## mbd115, Brain acid soluble protein 1 in Zea mays

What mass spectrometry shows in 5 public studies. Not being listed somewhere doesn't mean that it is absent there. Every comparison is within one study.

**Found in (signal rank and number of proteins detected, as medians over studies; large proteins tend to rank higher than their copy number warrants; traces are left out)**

root [no. 620 of 5200 (1 study)]
leaf (Zea mays with Bipolaris maydis) [no. 260 of 680 (1 study)]
leaf [no. 870 of 1600 (2 studies, 870 to 880)]

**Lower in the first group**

Herbaspirillum seropedicae HRC54 inoculation vs uninoculated [roots of maize seedlings (var. Dekalb 7815) grown in CaCl2 solution]: 11x (n=3)